== Bacteroides thetaiotaomicron rpsJ Small ribosomal subunit protein uS10 [Q8A475] ==

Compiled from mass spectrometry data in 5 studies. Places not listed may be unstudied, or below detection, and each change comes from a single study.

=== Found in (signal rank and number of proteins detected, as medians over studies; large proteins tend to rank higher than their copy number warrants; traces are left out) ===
  cultured cells (Bacteroides thetaiotaomicron with Agathobacter rectalis) — rank 35 of 2000 (1 study)
  cultured cells — rank 42 of 1900 (4 studies, 12 to 440)

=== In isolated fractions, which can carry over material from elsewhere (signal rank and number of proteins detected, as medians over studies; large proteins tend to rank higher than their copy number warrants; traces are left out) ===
  cultured cells, membranes — rank 14 of 3200 (1 study)

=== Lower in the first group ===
  egg-white protein vs glucose as sole carbon source [Bacteroides thetaiotaomicron VPI-5482 cultures in minimal medium]: 2.4× (n=3)
  mucin vs glucose as sole carbon source [Bacteroides thetaiotaomicron VPI-5482 cultures in minimal medium]: 2.1× (n=3)
  soy protein vs glucose as sole carbon source [Bacteroides thetaiotaomicron VPI-5482 cultures in minimal medium]: 2.3× (n=3)
  rokA deletion in ppGpp0 background vs ppGpp0 alone [whole cells of Bacteroides thetaiotaomicron VPI-5482]: 1.5× (n=6)